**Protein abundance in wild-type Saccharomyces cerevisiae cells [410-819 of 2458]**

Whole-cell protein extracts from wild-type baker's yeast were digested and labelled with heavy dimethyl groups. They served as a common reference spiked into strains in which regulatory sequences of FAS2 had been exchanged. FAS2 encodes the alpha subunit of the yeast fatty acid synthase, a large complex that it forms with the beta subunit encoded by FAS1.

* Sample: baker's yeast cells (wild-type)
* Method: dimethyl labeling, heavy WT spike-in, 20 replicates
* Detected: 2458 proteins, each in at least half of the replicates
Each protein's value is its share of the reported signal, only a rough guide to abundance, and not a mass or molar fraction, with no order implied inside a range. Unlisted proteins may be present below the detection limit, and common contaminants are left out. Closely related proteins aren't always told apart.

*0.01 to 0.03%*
ARS-binding factor 2, mitochondrial (ABF2); tRNA(Thr) (cytosine(32)-N(3))-methyltransferase (ABP140); Homocitrate dehydratase, mitochondrial (ACO2); Acyl carrier protein, mitochondrial (ACP1); Bifunctional purine biosynthesis protein ADE16 (ADE16); Phosphoribosylaminoimidazole carboxylase (ADE2); Amidophosphoribosyltransferase (ADE4); NADP-dependent alcohol dehydrogenase 6 (ADH6); ATPase family gene 2 protein (AFG2); Hsp90 co-chaperone AHA1 (AHA1); Altered inheritance of mitochondria protein 9, mitochondrial (AIM9); D-arabinono-1,4-lactone oxidase (ALO1).
Vacuolar aminopeptidase 1 (APE1); D-arabinose dehydrogenase [NAD(P)+] heavy chain (ARA1); Actin-related protein 2/3 complex subunit 2 (ARC35); Argininosuccinate synthase (ARG1); Argininosuccinate lyase (ARG4); Arginine biosynthesis bifunctional protein ArgJ, mitochondrial (ARG7); NADPH-dependent aldehyde reductase ARI1 (ARI1); Phospho-2-dehydro-3-deoxyheptonate aldolase, phenylalanine-inhibited (ARO3); Actin-related protein 2 (ARP2); Actin-related protein 3 (ARP3); Probable metalloprotease ARX1 (ARX1); L-asparaginase 1 (ASP1).
ATP synthase subunit f, mitochondrial (ATP17); ATP synthase subunit gamma, mitochondrial (ATP3); ATP synthase subunit 4, mitochondrial (ATP4); ATP synthase subunit 5, mitochondrial (ATP5); ATP synthase subunit d, mitochondrial (ATP7); Myosin tail region-interacting protein MTI1 (BBC1); cAMP-dependent protein kinase regulatory subunit (BCY1); Protein BMH2 (BMH2); E3 ubiquitin-protein ligase BRE1 (BRE1); Ribosome biogenesis protein BRX1 (BRX1); Cap-associated protein CAF20 (CAF20); Protein CAJ1 (CAJ1).
F-actin-capping protein subunit beta (CAP2); Arginase (CAR1); Ornithine aminotransferase (CAR2); NADH-cytochrome b5 reductase 1 (CBR1); Cytochrome c peroxidase, mitochondrial (CCP1); Superoxide dismutase 1 copper chaperone (CCS1); T-complex protein 1 subunit delta (CCT4); T-complex protein 1 subunit epsilon (CCT5); T-complex protein 1 subunit zeta (CCT6); Covalently-linked cell wall protein 14 (CCW14); Cell division control protein 12 (CDC12); Cell division control protein 3 (CDC3).
Hsp90 co-chaperone Cdc37 (CDC37); General negative regulator of transcription subunit 1 (CDC39); Catabolic L-serine/threonine dehydratase (CHA1); Proteasome-interacting protein CIC1 (CIC1); Citrate synthase, mitochondrial (CIT1); Clathrin light chain (CLC1); Cytochrome b-c1 complex subunit 1, mitochondrial (COR1); Cytochrome c oxidase subunit 4, mitochondrial (COX4); Peptidyl-prolyl cis-trans isomerase C, mitochondrial (CPR3); Peptidyl-prolyl cis-trans isomerase D (CPR5); Congo red hypersensitive protein 1 (CRH1); Exportin-1 (CRM1).
Coronin-like protein (CRN1); Cruciform DNA-recognizing protein 1 (CRP1); Importin alpha re-exporter (CSE1); m7GpppX diphosphatase (DCS1); Stress protein DDR48 (DDR48); RNA polymerase II degradation factor 1 (DEF1); ATP-dependent RNA helicase DHH1 (DHH1); 2-(3-amino-3-carboxypropyl)histidine synthase subunit 1 (DPH1); ATP-dependent RNA helicase DRS1 (DRS1); Proteasome component ECM29 (ECM29); Medium-chain fatty acid ethyl ester synthase/esterase 2 (EHT1); Eisosome protein 1 (EIS1).
Putative glucokinase-2 (EMI2); Protein EMP47 (EMP47); Essential nuclear protein 1 (ENP1); Ribosome biogenesis protein ERB1 (ERB1); Squalene epoxidase ERG1 (ERG1); Squalene synthase ERG9 (ERG9); Enoyl-[acyl-carrier-protein] reductase, mitochondrial (ETR1); Long-chain-fatty-acid--CoA ligase 1 (FAA1); Family of serine hydrolases 1 (FSH1); Fumarate hydratase, mitochondrial (FUM1); Probable 1,3-beta-glucanosyltransferase GAS3 (GAS3); 1,3-beta-glucanosyltransferase GAS5 (GAS5).
Protein GCN20 (GCN20); ADP-ribosylation factor GTPase-activating protein GCS1 (GCS1); Glycine cleavage system H protein, mitochondrial (GCV3); Rab GDP-dissociation inhibitor (GDI1); ADP-ribosylation factor-binding protein GGA2 (GGA2); ADP-ribosylation factor GTPase-activating protein GLO3 (GLO3); Glutathione reductase (GLR1); Glycerol-3-phosphate dehydrogenase [NAD(+)] 2, mitochondrial (GPD2); Glycogen phosphorylase (GPH1); NADPH-dependent methylglyoxal reductase GRE2 (GRE2); NADPH-dependent aldose reductase GRE3 (GRE3); Glutaredoxin-1 (GRX1).
Glucose-signaling factor 2 (GSF2); Glycogen [starch] synthase isoform 1 (GSY1); Inosine triphosphate pyrophosphatase (HAM1); ATP-dependent RNA helicase HAS1 (HAS1); Hsp90 co-chaperone HCH1 (HCH1); Eukaryotic translation initiation factor 3 subunit J (HCR1); Histone H1 (HHO1); Imidazole glycerol phosphate synthase hisHF (HIS7); Protein HMF1 (HMF1); High mobility group protein 1 (HMO1); Adenosine 5'-monophosphoramidase HNT1 (HNT1); Aspartokinase (HOM3).
Hypoxanthine-guanine phosphoribosyltransferase (HPT1); Nuclear polyadenylated RNA-binding protein 4 (HRP1); Low-affinity glucose transporter HXT1 (HXT1); Low-affinity glucose transporter HXT3 (HXT3); High-affinity hexose transporter HXT7 (HXT7); Isopentenyl-diphosphate delta-isomerase (IDI1); Elongator complex protein 1 (IKI3); Acetolactate synthase small subunit, mitochondrial (ILV6); Inosine-5'-monophosphate dehydrogenase 4 (IMD4); Oxysterol-binding protein homolog 4 (KES1); 2-oxoglutarate dehydrogenase, mitochondrial (KGD1); RNA cytidine acetyltransferase (KRE33).
Cysteine proteinase 1, mitochondrial (LAP3); La protein homolog (LHP1); LAS seventeen-binding protein 3 (LSB3); Succinate--CoA ligase [ADP-forming] subunit alpha, mitochondrial (LSC1); Succinate--CoA ligase [ADP-forming] subunit beta, mitochondrial (LSC2); Large subunit GTPase 1 (LSG1); Homoisocitrate dehydrogenase, mitochondrial (LYS12); Homocitrate synthase, mitochondrial (LYS21); Homoaconitase, mitochondrial (LYS4); NAD-dependent malic enzyme, mitochondrial (MAE1); Ribosome biogenesis protein MAK21 (MAK21); Methionine aminopeptidase 1 (MAP1).
Methionine aminopeptidase 2 (MAP2); Protein kinase MCK1 (MCK1); Midasin (MDN1); GrpE protein homolog, mitochondrial (MGE1); Mitochondrial phosphate carrier protein (MIR1); Myosin light chain 1 (MLC1); Alpha-1,2-mannosyltransferase MNN2 (MNN2); Methylthioribose-1-phosphate isomerase (MRI1); Uncharacterized protein MRP8 (MRP8); Ribosome assembly factor MRT4 (MRT4); ATP-dependent RNA helicase DOB1 (MTR4); Diphosphomevalonate decarboxylase (MVD1).
Peptide methionine sulfoxide reductase (MXR1); Myosin-2 (MYO2); Nucleosome assembly protein (NAP1); N-terminal acetyltransferase A complex subunit NAT1 (NAT1); Multisite-specific tRNA:(cytosine-C(5))-methyltransferase (NCL1); NADPH--cytochrome P450 reductase (NCP1); NPC intracellular sterol transporter 1-related protein 1 (NCR1); External NADH-ubiquinone oxidoreductase 1, mitochondrial (NDE1); Nucleolar protein NET1 (NET1); H/ACA ribonucleoprotein complex subunit NHP2 (NHP2); Non-histone chromosomal protein 6A (NHP6A); Nucleolar complex protein 2 (NOC2).
Nucleolar GTP-binding protein 1 (NOG1); Nucleolar GTP-binding protein 2 (NOG2); Nucleolar protein 12 (NOP12); 25S rRNA (cytosine(2870)-C(5))-methyltransferase (NOP2); Nucleolar protein 4 (NOP4); Nicotinate phosphoribosyltransferase (NPT1); Nucleoporin NSP1 (NSP1); Nuclear GTP-binding protein NUG1 (NUG1); Nuclear migration protein NUM1 (NUM1); Nucleoporin NUP2 (NUP2); Acyl-CoA desaturase 1 (OLE1); Mitochondrial outer membrane protein OM45 (OM45).
Polyamine N-acetyltransferase 1 (PAA1); Actin cytoskeleton-regulatory complex protein PAN1 (PAN1); Phosphatidylinositol transfer protein PDR16 (PDR16); Pyridoxamine 5'-phosphate oxidase (PDX3); Profilin (PFY1); Plasma membrane-associated coenzyme Q6 reductase PGA3 (PGA3); Phosphoglucomutase 1 (PGM1); Phosphoglucomutase 2 (PGM2); Inorganic phosphate transporter PHO84 (PHO84); Dolichyl-phosphate-mannose--protein mannosyltransferase 1 (PMT1); Dolichyl-phosphate-mannose--protein mannosyltransferase 2 (PMT2); Nicotinamidase (PNC1).
Proliferating cell nuclear antigen (POL30); Cerevisin (PRB1); Probable proteasome subunit alpha type-7 (PRE10); Proteasome subunit alpha type-6 (PRE5); Proteasome subunit beta type-6 (PRE7); Proteasome subunit alpha type-2 (PRE8); Pre-mRNA-splicing factor ATP-dependent RNA helicase PRP43 (PRP43); Ribose-phosphate pyrophosphokinase 1 (PRS1); Ribose-phosphate pyrophosphokinase 5 (PRS5); Peroxiredoxin PRX1, mitochondrial (PRX1); Importin subunit beta-3 (PSE1); Protoplast secreted protein 2 (PST2).
Protein phosphatase 2C homolog 2 (PTC2); Nuclear and cytoplasmic polyadenylated RNA-binding protein PUB1 (PUB1); Proteasome subunit alpha type-5 (PUP2); Delta-1-pyrroline-5-carboxylate dehydrogenase, mitochondrial (PUT2); Periodic tryptophan protein 1 (PWP1); Polyol phosphate phosphatase PYP1 (PYP1); Cytochrome b-c1 complex subunit 2, mitochondrial (QCR2); UDP-N-acetylglucosamine pyrophosphorylase (QRI1); UV excision repair protein RAD23 (RAD23); Ras-like protein 2 (RAS2); Thiosulfate:glutathione sulfurtransferase (RDL1); Regulation of enolase protein 1 (REE1).
Coatomer subunit delta (RET2); GTP-binding protein RHO1 (RHO1); Single-stranded DNA-binding protein RIM1, mitochondrial (RIM1); Ribose-5-phosphate isomerase (RKI1); Ran GTPase-activating protein 1 (RNA1); Ribonucleoside-diphosphate reductase large chain 1 (RNR1); DNA-directed RNA polymerase I subunit RPA49 (RPA49); DNA-directed RNA polymerase II subunit RPB2 (RPB2); DNA-directed RNA polymerases I and III subunit RPAC1 (RPC40); Large ribosomal subunit protein eL24B (RPL24B); Large ribosomal subunit protein eL33B (RPL33B); Large ribosomal subunit protein eL43B (RPL43B/RPL43A).
Large ribosomal subunit protein eL8A (RPL8A); Ubiquitin carboxyl-terminal hydrolase RPN11 (RPN11); 26S proteasome regulatory subunit RPN12 (RPN12); 26S proteasome regulatory subunit RPN3 (RPN3); 26S proteasome regulatory subunit RPN5 (RPN5); 26S proteasome regulatory subunit RPN7 (RPN7); 26S proteasome regulatory subunit RPN8 (RPN8); 26S proteasome regulatory subunit RPN9 (RPN9); DNA-directed RNA polymerase II subunit RPB1 (RPO21); Small ribosomal subunit protein uS2B (RPS0B); Small ribosomal subunit protein uS14A (RPS29A); Small ribosomal subunit protein uS14B (RPS29B).
Small ribosomal subunit protein eS30B (RPS30B/RPS30A); 26S proteasome regulatory subunit 7 homolog (RPT1); 26S proteasome regulatory subunit 4 homolog (RPT2); 26S proteasome regulatory subunit 6B homolog (RPT3); 26S proteasome subunit RPT4 (RPT4); 26S proteasome regulatory subunit 6A (RPT5); Ribosome assembly protein RRB1 (RRB1); Ribosomal RNA-processing protein 12 (RRP12); Chromatin structure-remodeling complex protein RSC8 (RSC8); E3 ubiquitin-protein ligase RSP5 (RSP5); Restriction of telomere capping protein 3 (RTC3); RuvB-like protein 1 (RVB1).
RuvB-like protein 2 (RVB2); Reduced viability upon starvation protein 161 (RVS161); Reduced viability upon starvation protein 167 (RVS167); Phosphatidylinositol-3-phosphatase SAC1 (SAC1); Homocysteine S-methyltransferase 2 (SAM4); Co-chaperone protein SBA1 (SBA1); Proteasome subunit alpha type-1 (SCL1); Probable family 17 glucosidase SCW4 (SCW4); Protein transport protein SEC13 (SEC13); COPII coat assembly protein SEC16 (SEC16); Alpha-soluble NSF attachment protein (SEC17); Vesicular-fusion protein SEC18 (SEC18).
Protein transport protein SEC24 (SEC24); Ras-related protein SEC4 (SEC4); Protein transport protein SEC61 (SEC61); Protein translocation protein SEC63 (SEC63); ADP-ribosylation factor guanine nucleotide-exchange factor SEC7 (SEC7); Protein arginine N-methyltransferase SFM1 (SFM1); Sedoheptulose 1,7-bisphosphatase (SHB17); UBX domain-containing protein 1 (SHP1); Actin cytoskeleton-regulatory complex protein SLA1 (SLA1); Protein SLA2 (SLA2); Ubiquitin-like protein SMT3 (SMT3); 13 kDa ribonucleoprotein-associated protein (SNU13).
Transcription elongation factor SPT5 (SPT5); Transcription elongation factor SPT6 (SPT6); RNA-binding protein SRO9 (SRO9); Signal recognition particle subunit SRP68 (SRP68); Heat shock protein SSA4 (SSA4); Heat shock protein homolog SSE2 (SSE2); Sec sixty-one protein homolog (SSH1); Protein SSO2 (SSO2); Protein transport protein SSS1 (SSS1); CAAX prenyl protease 1 (STE24); Nuclear cap-binding protein complex subunit 1 (STO1); Eukaryotic translation initiation factor eIF-1 (SUI1).
Suppressor of yeast profilin deletion (SYP1); Transcription initiation factor TFIID subunit 14 (TAF14); Tricalbin-1 (TCB1); Tricalbin-3 (TCB3); Eukaryotic translation initiation factor 1A (TIF11); Eukaryotic translation initiation factor 3 subunit I (TIF34); Eukaryotic translation initiation factor 3 subunit G (TIF35); Eukaryotic translation initiation factor 6 (TIF6); Mitochondrial import inner membrane translocase subunit TIM50 (TIM50); Protein TMA108 (TMA108); Translation machinery-associated protein 7 (TMA7); DNA topoisomerase 2 (TOP2).
Prolyl 3,4-dihydroxylase TPA1 (TPA1); Tropomyosin-2 (TPM2); Alpha,alpha-trehalose-phosphate synthase [UDP-forming] 56 kDa subunit (TPS1); Tubulin alpha-1 chain (TUB1); Tubulin alpha-3 chain (TUB3); Elongation factor Tu, mitochondrial (TUF1); General transcriptional corepressor TUP1 (TUP1); Ubiquitin-conjugating enzyme E2 4 (UBC4/UBC5); Ubiquitin carboxyl-terminal hydrolase 6 (UBP6); Dihydroorotase (URA4); Orotate phosphoribosyltransferase 1 (URA5); U3 small nucleolar RNA-associated protein 10 (UTP10).
U3 small nucleolar RNA-associated protein 22 (UTP22); U3 small nucleolar RNA-associated protein 9 (UTP9); Inositol hexakisphosphate and diphosphoinositol-pentakisphosphate kinase (VIP1); V-type proton ATPase subunit G (VMA10); V-type proton ATPase subunit d (VMA6); Dolichyl-diphosphooligosaccharide--protein glycosyltransferase subunit WBP1 (WBP1); WW domain-containing protein WWM1 (WWM1); ATP-dependent bile acid permease (YBT1); Casein kinase I homolog 2 (YCK2); MYG1 protein YER156C (YER156C); Endoplasmic reticulum transmembrane protein 1 (YET1); Protein YGP1 (YGP1).
Eukaryotic translation initiation factor 2A (YGR054W); Citrate/oxoglutarate carrier protein (YHM2); IML2-like protein YKR018C (YKR018C); Uncharacterized protein YLR179C (YLR179C); Uncharacterized protein YLR257W (YLR257W); Damage-control phosphatase YMR027W (YMR027W); Glucose-6-phosphate 1-epimerase (YMR099C); Uncharacterized protein YMR178W (YMR178W); Uncharacterized protein YMR315W (YMR315W); Nucleoside diphosphate kinase (YNK1); Uncharacterized protein YNL134C (YNL134C); UPF0674 endoplasmic reticulum membrane protein YNR021W (YNR021W).
Protein YOP1 (YOP1); Protein PBDC1 homolog (YPL225W); Aldehyde reductase YPR1 (YPR1); Uncharacterized protein YPR148C (YPR148C); GTP-binding protein YPT1 (YPT1); GTP-binding protein YPT31/YPT8 (YPT31); GTP-binding protein YPT52 (YPT52); Ypt/Rab-type GTPase YPT7 (YPT7).

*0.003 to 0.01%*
ADP,ATP carrier protein 1 (AAC1); Alanine/arginine aminopeptidase (AAP1); Acetyl-CoA hydrolase (ACH1); Alcohol dehydrogenase 2 (ADH2); Actin-interacting protein 1 (AIP1); Alanine aminotransferase, mitochondrial (ALT1); Actin-related protein 2/3 complex subunit 5 (ARC15); Chorismate mutase (ARO7); F-actin-capping protein subunit alpha (CAP1); Cell wall mannoprotein CIS3 (CIS3); Carboxypeptidase S (CPS1); Phosphatidylinositol transfer protein CSR1 (CSR1); Dynamin-related protein DNM1 (DNM1); tRNA-dihydrouridine(47) synthase [NAD(P)(+)] (DUS3); Sodium/potassium exporting P-type ATPase 2 (ENA2/ENA5/ENA1).
3-keto-steroid reductase ERG27 (ERG27); Delta(7)-sterol 5(6)-desaturase ERG3 (ERG3); Peptidyl-prolyl cis-trans isomerase ESS1 (ESS1); Enhancer of translation termination 1 (ETT1); Cytosine deaminase (FCY1); FK506-binding protein 4 (FPR4); Sideroflexin FSF1 (FSF1); H/ACA ribonucleoprotein complex subunit GAR1 (GAR1); Glycerol 2-dehydrogenase (NADP(+)) (GCY1); Guanosine-diphosphatase (GDA1); Hydroxyacylglutathione hydrolase, mitochondrial (GLO4); Glutaredoxin-2 (GRX2); ATP-dependent RNA helicase HCA4 (HCA4); Ferrochelatase, mitochondrial (HEM15); High-affinity glucose transporter HXT2 (HXT2).
ISWI chromatin-remodeling complex ATPase ISW1 (ISW1); Importin subunit beta-1 (KAP95); Glycolipid 2-alpha-mannosyltransferase (KRE2); Protein KRI1 (KRI1); KRR1 small subunit processome component (KRR1); Malate dehydrogenase, peroxisomal (MDH3); S-methyl-5'-thioadenosine phosphorylase (MEU1); Alpha-1,2-mannosyltransferase MNN5 (MNN5); Meiotic sister chromatid recombination protein 1 (MSC1); ATP-dependent RNA helicase MSS116, mitochondrial (MSS116); Maintenance of telomere capping protein 1 (MTC1); NET1-associated nuclear protein 1 (NAN1); NGG1-interacting factor 3 (NIF3); 60S ribosome subunit biogenesis protein NIP7 (NIP7); Nucleolar protein 13 (NOP13).
Protein PET10 (PET10); 4-nitrophenylphosphatase (PHO13); FACT complex subunit POB3 (POB3); Carboxypeptidase Y (PRC1); Saccharolysin (PRD1); Proteasome subunit beta type-1 (PRE3); Proteasome subunit alpha type-3 (PRE9); Tubulin-specific chaperone A (RBL2); [PIN+] prion protein RNQ1 (RNQ1); DNA-directed RNA polymerase I subunit RPA43 (RPA43); 26S proteasome regulatory subunit RPN6 (RPN6); 26S proteasome regulatory subunit 8 homolog (RPT6); Chromatin structure-remodeling complex protein RSC3 (RSC3); Protein SNQ2 (SNQ2); Nuclear protein STH1/NPS1 (STH1).
Dolichyl-diphosphooligosaccharide--protein glycosyltransferase subunit STT3 (STT3); Ceramide-binding protein SVF1 (SVF1); Translation machinery-associated protein 20 (TMA20); Mitochondrial import receptor subunit TOM22 (TOM22); Mitochondrial import receptor subunit TOM40 (TOM40); Trehalose synthase complex regulatory subunit TPS3 (TPS3); tRNA (guanine(26)-N(2))-dimethyltransferase, mitochondrial (TRM1); Multifunctional tryptophan biosynthesis protein (TRP3); Thiosulfate sulfurtransferase TUM1 (TUM1); Ubiquitin-conjugating enzyme E2 1 (UBC1); Ubiquitin carboxyl-terminal hydrolase 3 (UBP3); Uridylate kinase (URA6); U3 small nucleolar RNA-associated protein 20 (UTP20); V-type proton ATPase subunit D (VMA8); Pyridoxal phosphate homeostasis protein (YBL036C).
LOG family protein YJL055W (YJL055W); Cell membrane protein YLR413W (YLR413W); Serine/threonine-protein kinase YPK1 (YPK1).